RAD23B knockdown in etoposide-induced senescent human WI-38 fibroblasts

WI-38 human fibroblasts made senescent with etoposide, a topoisomerase II poison, were transfected for 72 h with a RAD23B siRNA or a non-targeting control siRNA, and whole-cell proteomes were compared. RAD23B is a nucleotide excision repair partner of XPC and also delivers ubiquitinated proteins to the proteasome through its ubiquitin-like and ubiquitin-associated domains.

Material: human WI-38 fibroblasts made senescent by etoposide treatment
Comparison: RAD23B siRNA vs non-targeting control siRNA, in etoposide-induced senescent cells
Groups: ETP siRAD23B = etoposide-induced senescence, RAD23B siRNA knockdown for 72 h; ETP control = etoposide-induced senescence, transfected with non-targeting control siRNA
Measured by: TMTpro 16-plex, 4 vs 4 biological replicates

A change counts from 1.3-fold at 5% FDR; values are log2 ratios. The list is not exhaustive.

Of 2520 proteins compared, 60 were higher and 32 lower in “ETP siRAD23B” than in “ETP control”.

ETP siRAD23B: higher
ADP-ribosylation factor-like protein 6-interacting protein 1 (ARL6IP1) [Q15041]: +1.3, 4/4 agree
Tropomyosin alpha-1 chain (TPM1) [P09493]: +1.0, 4/4 agree
Guanine nucleotide-binding protein subunit beta-4 (GNB4) [Q9HAV0]: +0.9, 4/4 agree
Complement component 1 Q subcomponent-binding protein, mitochondrial (C1QBP) [Q07021]: +0.9, 4/4 agree
Transgelin (TAGLN) [Q01995]: +0.9, 4/4 agree
Tropomyosin beta chain (TPM2) [P07951]: +0.9, 4/4 agree
Small ribosomal subunit protein uS15 (RPS13) [P62277]: +0.8, 4/4 agree
Probable glutathione peroxidase 8 (GPX8) [Q8TED1]: +0.8, 4/4 agree
NADH dehydrogenase [ubiquinone] flavoprotein 2, mitochondrial (NDUFV2) [P19404]: +0.8, 4/4 agree
Protein transport protein Sec23B (SEC23B) [Q15437]: +0.8, 4/4 agree
Tissue factor (F3) [P13726]: +0.8, 4/4 agree
Guanylate-binding protein 1 (GBP1) [P32455]: +0.7, 4/4 agree
Reticulocalbin-1 (RCN1) [Q15293]: +0.7, 4/4 agree
Elongation factor 1-beta (EEF1B2) [P24534]: +0.7, 4/4 agree
Protein canopy homolog 2 (CNPY2) [Q9Y2B0]: +0.7, 4/4 agree
Large ribosomal subunit protein bL12m (MRPL12) [P52815]: +0.6, 4/4 agree
Small ribosomal subunit protein eS12 (RPS12) [P25398]: +0.6, 4/4 agree
Prefoldin subunit 3 (VBP1) [P61758]: +0.6, 4/4 agree
Zinc finger CCCH domain-containing protein 15 (ZC3H15) [Q8WU90]: +0.6, 4/4 agree
Bifunctional methylenetetrahydrofolate dehydrogenase/cyclohydrolase, mitochondrial (MTHFD2) [P13995]: +0.6, 4/4 agree
Reticulocalbin-3 (RCN3) [Q96D15]: +0.6, 4/4 agree
Actin-related protein 2/3 complex subunit 3 (ARPC3) [O15145]: +0.6, 4/4 agree
SPARC (SPARC) [P09486]: +0.6, 4/4 agree
Small ribosomal subunit protein mS31 (MRPS31) [Q92665]: +0.6, 4/4 agree
Mitochondrial import receptor subunit TOM22 homolog (TOMM22) [Q9NS69]: +0.6, 4/4 agree
Small ribosomal subunit protein eS17 (RPS17) [P08708]: +0.6, 4/4 agree
Single-stranded DNA-binding protein, mitochondrial (SSBP1) [Q04837]: +0.5, 4/4 agree
Peroxisomal acyl-coenzyme A oxidase 1 (ACOX1) [Q15067]: +0.5, 4/4 agree
Thioredoxin domain-containing protein 12 (TXNDC12) [O95881]: +0.5, 4/4 agree
Cytochrome c oxidase subunit 4 isoform 1, mitochondrial (COX4I1) [P13073]: +0.5, 4/4 agree
Aldehyde dehydrogenase X, mitochondrial (ALDH1B1) [P30837]: +0.5, 4/4 agree
Platelet-derived growth factor receptor beta (PDGFRB) [P09619]: +0.5, 4/4 agree
Small ribosomal subunit protein eS27 (RPS27) [P42677]: +0.5, 4/4 agree
Laminin subunit gamma-1 (LAMC1) [P11047]: +0.5, 4/4 agree
Elongin-C (ELOC) [Q15369]: +0.5, 4/4 agree
Peroxiredoxin-6 (PRDX6) [P30041]: +0.5, 4/4 agree
BAG family molecular chaperone regulator 2 (BAG2) [O95816]: +0.5, 4/4 agree
Endoplasmic reticulum resident protein 29 (ERP29) [P30040]: +0.5, 4/4 agree
Glycerol-3-phosphate dehydrogenase, mitochondrial (GPD2) [P43304]: +0.5, 4/4 agree
Cytochrome b5 (CYB5A) [P00167]: +0.5, 4/4 agree
ATP synthase F(0) complex subunit f, mitochondrial (ATP5MF) [P56134]: +0.5, 4/4 agree
Pyruvate dehydrogenase E1 component subunit alpha, somatic form, mitochondrial (PDHA1) [P08559]: +0.5, 4/4 agree
45 kDa calcium-binding protein (SDF4) [Q9BRK5]: +0.5, 4/4 agree
Polyribonucleotide nucleotidyltransferase 1, mitochondrial (PNPT1) [Q8TCS8]: +0.5, 4/4 agree
Large ribosomal subunit protein uL16 (RPL10) [P27635]: +0.5, 4/4 agree
Stress-induced-phosphoprotein 1 (STIP1) [P31948]: +0.4, 4/4 agree
Elongation factor 1-delta (EEF1D) [P29692]: +0.4, 4/4 agree
Leucine-rich repeat-containing protein 17 (LRRC17) [Q8N6Y2]: +0.4, 4/4 agree
Peptidyl-prolyl cis-trans isomerase F, mitochondrial (PPIF) [P30405]: +0.4, 4/4 agree
L-lactate dehydrogenase B chain (LDHB) [P07195]: +0.4, 4/4 agree
60 kDa heat shock protein, mitochondrial (HSPD1) [P10809]: +0.4, 4/4 agree
Semaphorin-7A (SEMA7A) [O75326]: +0.4, 4/4 agree
Translocon-associated protein subunit alpha (SSR1) [P43307]: +0.4, 4/4 agree
Endophilin-B1 (SH3GLB1) [Q9Y371]: +0.4, 4/4 agree
Electron transfer flavoprotein subunit beta (ETFB) [P38117]: +0.4, 4/4 agree
Pyruvate dehydrogenase E1 component subunit beta, mitochondrial (PDHB) [P11177]: +0.4, 4/4 agree
Microtubule-associated protein RP/EB family member 1 (MAPRE1) [Q15691]: +0.4, 4/4 agree
Leucine-rich PPR motif-containing protein, mitochondrial (LRPPRC) [P42704]: +0.4, 4/4 agree
Fermitin family homolog 2 (FERMT2) [Q96AC1]: +0.4, 4/4 agree
Far upstream element-binding protein 2 (KHSRP) [Q92945]: +0.4, 4/4 agree

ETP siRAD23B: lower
UV excision repair protein RAD23 homolog B (RAD23B) [P54727]: -1.3, 4/4 agree
Endothelin-converting enzyme 1 (ECE1) [P42892]: -1.2, 4/4 agree
CD9 antigen (CD9) [P21926]: -0.8, 4/4 agree
Solute carrier family 2, facilitated glucose transporter member 1 (SLC2A1) [P11166]: -0.8, 4/4 agree
Gap junction alpha-1 protein (GJA1) [P17302]: -0.7, 4/4 agree
Protein argonaute-2 (AGO2) [Q9UKV8]: -0.6, 4/4 agree
Tissue-type plasminogen activator (PLAT) [P00750]: -0.6, 4/4 agree
Versican core protein (VCAN) [P13611]: -0.6, 4/4 agree
Myosin light chain kinase, smooth muscle (MYLK) [Q15746]: -0.5, 4/4 agree
Pre-B-cell leukemia transcription factor-interacting protein 1 (PBXIP1) [Q96AQ6]: -0.5, 4/4 agree
Aldo-keto reductase family 1 member C1 (AKR1C1) [Q04828]: -0.5, 4/4 agree
Gamma-interferon-inducible protein 16 (IFI16) [Q16666]: -0.5, 4/4 agree
Polypeptide N-acetylgalactosaminyltransferase 1 (GALNT1) [Q10472]: -0.5, 4/4 agree
Pleckstrin homology-like domain family B member 1 (PHLDB1) [Q86UU1]: -0.5, 4/4 agree
DNA topoisomerase 1 (TOP1) [P11387]: -0.5, 4/4 agree
Synemin (SYNM) [O15061]: -0.5, 4/4 agree
NPC intracellular cholesterol transporter 1 (NPC1) [O15118]: -0.5, 4/4 agree
Nicotinamide phosphoribosyltransferase (NAMPT) [P43490]: -0.4, 4/4 agree
Transforming growth factor-beta-induced protein ig-h3 (TGFBI) [Q15582]: -0.4, 4/4 agree
Cysteine and glycine-rich protein 2 (CSRP2) [Q16527]: -0.4, 4/4 agree
H(+)/Cl(-) exchange transporter 7 (CLCN7) [P51798]: -0.4, 4/4 agree
Stimulator of interferon genes protein (STING1) [Q86WV6]: -0.4, 4/4 agree
Tenascin (TNC) [P24821]: -0.4, 4/4 agree
Procathepsin L (CTSL) [P07711]: -0.4, 4/4 agree
Ras-related GTP-binding protein C (RRAGC) [Q9HB90]: -0.4, 4/4 agree
Lysosome-associated membrane glycoprotein 2 (LAMP2) [P13473]: -0.4, 4/4 agree
Cathepsin B (CTSB) [P07858]: -0.4, 4/4 agree
Actin-binding LIM protein 3 (ABLIM3) [O94929]: -0.4, 4/4 agree
Disintegrin and metalloproteinase domain-containing protein 10 (ADAM10) [O14672]: -0.4, 4/4 agree
Interferon-induced protein with tetratricopeptide repeats 2 (IFIT2) [P09913]: -0.4, 4/4 agree
Beta-hexosaminidase subunit beta (HEXB) [P07686]: -0.4, 4/4 agree
Dual specificity mitogen-activated protein kinase kinase 1 (MAP2K1) [Q02750]: -0.4, 4/4 agree

Contractile proteins such as tropomyosins TPM1 and TPM2 and transgelin rise after knockdown, as do several ribosomal proteins. Lysosomal proteins including cathepsins B and L, LAMP2, CLCN7 and NPC1 fall modestly. ECE1 falls nearly as much as RAD23B itself, and with only one siRNA this could be an off-target effect.